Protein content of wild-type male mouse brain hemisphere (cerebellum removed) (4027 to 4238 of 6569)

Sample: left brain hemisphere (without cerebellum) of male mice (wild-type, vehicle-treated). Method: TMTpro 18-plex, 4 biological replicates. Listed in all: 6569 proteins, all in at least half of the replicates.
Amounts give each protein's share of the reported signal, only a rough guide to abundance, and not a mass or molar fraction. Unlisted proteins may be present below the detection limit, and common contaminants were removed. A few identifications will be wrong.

Cacna1c (Voltage-dependent L-type calcium channel subunit alpha-1C): 36 ppm; Castor2 (Cytosolic arginine sensor for mTORC1 subunit 2): 36 ppm; Galk2 (N-acetylgalactosamine kinase): 36 ppm; Rasgrp2 (RAS guanyl-releasing protein 2): 36 ppm; Angel2 (Protein angel homolog 2): 36 ppm; Golga4 (Golgin subfamily A member 4): 35 ppm; Gamt (Guanidinoacetate N-methyltransferase): 35 ppm; Hdac1 (Histone deacetylase 1): 35 ppm; Shtn1 (Shootin-1): 35 ppm; Retreg2 (Reticulophagy regulator 2): 35 ppm; Ttc39c (Tetratricopeptide repeat protein 39C): 35 ppm.
Ccny (Cyclin-Y): 35 ppm; Polr2m (Polymerase (RNA) II (DNA directed) polypeptide M): 35 ppm; Nasp (Nuclear autoantigenic sperm protein): 35 ppm; Tmem121b (Transmembrane protein 121B): 35 ppm; C1qc (Complement C1q subcomponent subunit C): 35 ppm; Hmbs (Porphobilinogen deaminase): 35 ppm; Mrpl4 (Large ribosomal subunit protein uL4m): 35 ppm; Kctd8 (BTB/POZ domain-containing protein KCTD8): 35 ppm; Abca2 (ATP-binding cassette sub-family A member 2): 35 ppm; Cnst (Consortin): 35 ppm; Myl4 (Myosin light chain 4): 35 ppm.
Bag2 (BAG family molecular chaperone regulator 2): 35 ppm; Bcas2 (Pre-mRNA-splicing factor SPF27): 35 ppm; Tbr1 (T-box brain protein 1): 35 ppm; P33monox (Putative monooxygenase p33MONOX): 35 ppm; Ndufaf7 (Protein arginine methyltransferase NDUFAF7, mitochondrial): 35 ppm; Itpk1 (Inositol-tetrakisphosphate 1-kinase): 35 ppm; Ppp2r5c (Serine/threonine-protein phosphatase 2A 56 kDa regulatory subunit gamma isoform): 35 ppm; Rabepk (Rab9 effector protein with kelch motifs): 35 ppm; Vwa1 (von Willebrand factor A domain-containing protein 1): 35 ppm; Gnb4 (Guanine nucleotide-binding protein subunit beta-4): 35 ppm; Mms19 (MMS19 nucleotide excision repair protein homolog): 35 ppm.
Pcbd2 (Pterin-4-alpha-carbinolamine dehydratase 2): 35 ppm; Thnsl2 (Threonine synthase-like 2): 35 ppm; Yjefn3 (YjeF N-terminal domain-containing protein 3): 35 ppm; Garnl3 (GTPase-activating Rap/Ran-GAP domain-like protein 3): 35 ppm; Diablo (Diablo IAP-binding mitochondrial protein): 34 ppm; Kcnj6 (G protein-activated inward rectifier potassium channel 2): 34 ppm; Rexo2 (Oligoribonuclease, mitochondrial): 34 ppm; Lims1 (LIM and senescent cell antigen-like-containing domain protein 1): 34 ppm; Ube3b (Ubiquitin-protein ligase E3B): 34 ppm; Rps6kc1 (Ribosomal protein S6 kinase delta-1): 34 ppm; Tmed8 (Protein TMED8): 34 ppm.
Prcc (Papillary Renal Cell carcinoma (Translocation-associated)): 34 ppm; Tmcc3 (Transmembrane and coiled-coil domain protein 3): 34 ppm; Fto (Alpha-ketoglutarate-dependent dioxygenase FTO): 34 ppm; Tatdn1 (Deoxyribonuclease TATDN1): 34 ppm; Scaf1 (Splicing factor, arginine/serine-rich 19): 34 ppm; Abcg1 (ATP-binding cassette sub-family G member 1): 34 ppm; Arpc1b (Actin-related protein 2/3 complex subunit 1B): 34 ppm; Dpp7 (Dipeptidyl peptidase 2): 34 ppm; Ip6k1 (Inositol hexakisphosphate kinase 1): 34 ppm; Iah1 (Isoamyl acetate-hydrolyzing esterase 1 homolog): 34 ppm; Rtn4ip1 (NAD(P)H oxidoreductase RTN4IP1, mitochondrial): 34 ppm.
Rpa1 (Replication protein A 70 kDa DNA-binding subunit): 34 ppm; Zfp292 (Zinc finger protein 292): 34 ppm; Rab30 (Ras-related protein Rab-30): 34 ppm; Synm (Synemin): 34 ppm; Ythdc1 (YTH domain-containing protein 1): 34 ppm; Sec61b (Protein transport protein Sec61 subunit beta): 34 ppm; Spryd7 (SPRY domain-containing protein 7): 34 ppm; Pla2g7 (Platelet-activating factor acetylhydrolase): 34 ppm; Kcna3 (Potassium voltage-gated channel subfamily A member 3): 34 ppm; Anxa4 (Annexin A4): 34 ppm; Tmem94 (Transmembrane protein 94): 34 ppm.
Kndc1 (Kinase non-catalytic C-lobe domain-containing protein 1): 34 ppm; Champ1 (Chromosome alignment-maintaining phosphoprotein 1): 33 ppm; Lrrtm1 (Leucine-rich repeat transmembrane neuronal protein 1): 33 ppm; Sumo1 (Small ubiquitin-related modifier 1): 33 ppm; Srp14 (Signal recognition particle 14 kDa protein): 33 ppm; Hdhd5 (Haloacid dehalogenase-like hydrolase domain-containing 5): 33 ppm; Sun1 (SUN domain-containing protein 1): 33 ppm; Fip1l1 (Pre-mRNA 3'-end-processing factor FIP1): 33 ppm; Dcc (Netrin receptor DCC): 33 ppm; Aup1 (Lipid droplet-regulating VLDL assembly factor AUP1): 33 ppm; Grk6 (G protein-coupled receptor kinase 6): 33 ppm.
Scfd2 (Sec1 family domain-containing protein 2): 33 ppm; Adissp (Adipose-secreted signaling protein): 33 ppm; Dus3l (tRNA-dihydrouridine(47) synthase [NAD(P)(+)]-like): 33 ppm; Mbd3 (Methyl-CpG-binding domain protein 3): 33 ppm; H3-3a/H3-5 (Histone H3.3): 33 ppm; Ranbp6 (Ran-binding protein 6): 33 ppm; Sra1 (Steroid receptor RNA activator 1): 33 ppm; Ndufab1 (Acyl carrier protein, mitochondrial): 33 ppm; Sypl1 (Synaptophysin-like protein 1): 33 ppm; Parl (Presenilin-associated rhomboid-like protein, mitochondrial): 33 ppm; Golga5 (Golgin subfamily A member 5): 33 ppm.
Enpp5 (Ectonucleotide pyrophosphatase/phosphodiesterase family member 5): 33 ppm; Sparc (SPARC): 33 ppm; Frmd4a (FERM domain-containing protein 4A): 33 ppm; D17h6s53e (Uncharacterized protein C6orf47 homolog): 33 ppm; Mb (Myoglobin): 33 ppm; Kcmf1 (E3 ubiquitin-protein ligase KCMF1): 33 ppm; Dennd5b (DENN domain-containing protein 5B): 33 ppm; Agtpbp1 (Cytosolic carboxypeptidase 1): 33 ppm; Sqstm1 (Sequestosome-1): 33 ppm; Nucb2 (Nucleobindin-2): 33 ppm; Zbtb11 (Zinc finger and BTB domain-containing protein 11): 33 ppm.
Clstn3 (Calsyntenin-3): 32 ppm; Mgrn1 (E3 ubiquitin-protein ligase MGRN1): 32 ppm; Bace1 (Beta-secretase 1): 32 ppm; Mvd (Diphosphomevalonate decarboxylase): 32 ppm; Upf3b (UPF3 regulator of nonsense transcripts homolog B (yeast)): 32 ppm; Sh3pxd2a (SH3 and PX domain-containing protein 2A): 32 ppm; Kcnip3 (Calsenilin): 32 ppm; Arpp21 (cAMP-regulated phosphoprotein 21): 32 ppm; Bcat2 (Branched-chain-amino-acid aminotransferase, mitochondrial): 32 ppm; Ppp3cc (Serine/threonine-protein phosphatase 2B catalytic subunit gamma isoform): 32 ppm; Ptpre (Receptor-type tyrosine-protein phosphatase epsilon): 32 ppm.
Phkg1 (Phosphorylase b kinase gamma catalytic chain, skeletal muscle/heart isoform): 32 ppm; Ap1s2 (AP-1 complex subunit sigma-2): 32 ppm; Rps6ka3 (Ribosomal protein S6 kinase alpha-3): 32 ppm; Mrps10 (Small ribosomal subunit protein uS10m): 32 ppm; Wdr54 (WD repeat-containing protein 54): 32 ppm; Mindy1 (Ubiquitin carboxyl-terminal hydrolase MINDY-1): 32 ppm; Cd63 (CD63 antigen): 32 ppm; Hmgb2 (High mobility group protein B2): 32 ppm; Des (Desmin): 32 ppm; Mfap1b/Mfap1a (Microfibrillar-associated protein 1B): 32 ppm; Hmg20a (High mobility group protein 20A): 32 ppm.
Pzp (Pregnancy zone protein): 32 ppm; C1ql3 (Complement C1q-like protein 3): 32 ppm; S100a6 (Protein S100-A6): 32 ppm; Mfsd6 (Major facilitator superfamily domain-containing protein 6): 32 ppm; Tmem245 (Transmembrane protein 245): 32 ppm; Mrps23 (Small ribosomal subunit protein mS23): 32 ppm; Cachd1 (VWFA and cache domain-containing protein 1): 32 ppm; Col6a1 (Collagen alpha-1(VI) chain): 32 ppm; Micos10 (MICOS complex subunit Mic10): 32 ppm; Spag7 (Sperm-associated antigen 7): 32 ppm; Trappc14 (Trafficking protein particle complex subunit 14): 32 ppm.
Slc35f1 (Solute carrier family 35 member F1): 32 ppm; Mrps16 (Small ribosomal subunit protein bS16m): 32 ppm; Nptx2 (Neuronal pentraxin-2): 32 ppm; Srgap1 (SLIT-ROBO Rho GTPase-activating protein 1): 32 ppm; Gdap2 (Ganglioside-induced differentiation-associated protein 2): 32 ppm; Trir (Telomerase RNA component interacting RNase): 32 ppm; Nav3 (Neuron navigator 3): 32 ppm; Cep97 (Centrosomal protein of 97 kDa): 32 ppm; Cars2 (Probable cysteine--tRNA ligase, mitochondrial): 32 ppm; Tbc1d22b (TBC1 domain family, member 22B): 32 ppm; Cpeb2 (Cytoplasmic polyadenylation element-binding protein 2): 32 ppm.
Metap1 (Methionine aminopeptidase 1): 32 ppm; Eif2b1 (Translation initiation factor eIF2B subunit alpha): 32 ppm; Rapgef5 (Rap guanine nucleotide exchange factor 5): 32 ppm; Ei24 (Etoposide-induced protein 2.4): 31 ppm; Amt (Aminomethyltransferase, mitochondrial): 31 ppm; Pgbd5 (PiggyBac transposable element-derived protein 5): 31 ppm; Zkscan16 (Zinc finger with KRAB and SCAN domains 16): 31 ppm; Polr2g (DNA-directed RNA polymerase II subunit RPB7): 31 ppm; Rbmxl1 (RNA binding motif protein, X-linked-like-1): 31 ppm; Scamp4 (Secretory carrier-associated membrane protein 4): 31 ppm; Slc25a24 (Mitochondrial adenyl nucleotide antiporter SLC25A24): 31 ppm.
Chrm4 (Muscarinic acetylcholine receptor M4): 31 ppm; Fhod3 (FH1/FH2 domain-containing protein 3): 31 ppm; Scamp2 (Secretory carrier-associated membrane protein 2): 31 ppm; Pgam2 (Phosphoglycerate mutase 2): 31 ppm; Mertk (Tyrosine-protein kinase Mer): 31 ppm; Snx17 (Sorting nexin-17): 31 ppm; Rbm17 (Splicing factor 45): 31 ppm; Eif2b2 (Translation initiation factor eIF2B subunit beta): 31 ppm; Tom1 (Target of Myb1 membrane trafficking protein): 31 ppm; Chchd7 (Coiled-coil-helix-coiled-coil-helix domain-containing protein 7): 31 ppm; Rabep2 (Rab GTPase-binding effector protein 2): 31 ppm.
Dnajb12 (DnaJ homolog subfamily B member 12): 31 ppm; Ttc19 (Tetratricopeptide repeat protein 19, mitochondrial): 31 ppm; Mlip (Muscular LMNA-interacting protein): 31 ppm; Disp2 (Protein dispatched homolog 2): 31 ppm; Tmem70 (Transmembrane protein 70, mitochondrial): 31 ppm; Rac3 (Ras-related C3 botulinum toxin substrate 3): 31 ppm; Ube2r2 (Ubiquitin-conjugating enzyme E2 R2): 31 ppm; Timm8a1 (Mitochondrial import inner membrane translocase subunit Tim8 A): 31 ppm; Clns1a (Methylosome subunit pICln): 31 ppm; Borcs6 (BLOC-1-related complex subunit 6): 31 ppm; Coa6 (Cytochrome c oxidase assembly factor 6 homolog): 31 ppm.
Abhd17b (Alpha/beta hydrolase domain-containing protein 17B): 31 ppm; Rab28 (Ras-related protein Rab-28): 31 ppm; Aprt (Adenine phosphoribosyltransferase): 31 ppm; Syt11 (Synaptotagmin-11): 31 ppm; Islr2 (Immunoglobulin superfamily containing leucine-rich repeat protein 2): 31 ppm; Arglu1 (Arginine and glutamate-rich protein 1): 31 ppm; Dvl3 (Segment polarity protein dishevelled homolog DVL-3): 31 ppm; Spata2 (Spermatogenesis-associated protein 2): 31 ppm; Pcsk1 (Neuroendocrine convertase 1): 31 ppm; Ptprf (Receptor-type tyrosine-protein phosphatase F): 30 ppm; Ublcp1 (Ubiquitin-like domain-containing CTD phosphatase 1): 30 ppm.
Rab3d (Ras-related protein Rab-3D): 30 ppm; Adar (Double-stranded RNA-specific adenosine deaminase): 30 ppm; Strada (STE20-related kinase adapter protein alpha): 30 ppm; Rimoc1 (RAB7A-interacting MON1-CCZ1 complex subunit 1): 30 ppm; Ctsf (Cathepsin F): 30 ppm; Mrps18b (Small ribosomal subunit protein mS40): 30 ppm; Pag1 (Phosphoprotein associated with glycosphingolipid-enriched microdomains 1): 30 ppm; Arl2 (ADP-ribosylation factor-like protein 2): 30 ppm; Dennd10 (DENN domain-containing protein 10): 30 ppm; Mrpl47 (Large ribosomal subunit protein uL29m): 30 ppm; Naa12 (N-terminal amino-acid N(alpha)-acetyltransferase NatA): 30 ppm.
Dcun1d3 (DCN1-like protein 3): 30 ppm; Shd (SH2 domain-containing adapter protein D): 30 ppm; Clec2l (C-type lectin domain family 2 member L): 30 ppm; Fkbp1a (Peptidyl-prolyl cis-trans isomerase FKBP1A): 30 ppm; Bid (BH3-interacting domain death agonist): 30 ppm; Phf3 (PHD finger protein 3): 30 ppm; Slc7a11 (Cystine/glutamate transporter): 30 ppm; Itgam (Integrin alpha-M): 30 ppm; Rint1 (RAD50-interacting protein 1): 30 ppm; Tgoln1/Tgoln2 (Trans-Golgi network integral membrane protein 1): 30 ppm; Sars2 (Serine--tRNA ligase, mitochondrial): 30 ppm.
Tmod3 (Tropomodulin-3): 30 ppm; Itga7 (Integrin alpha-7): 30 ppm; Phldb2 (Pleckstrin homology-like domain family B member 2): 30 ppm.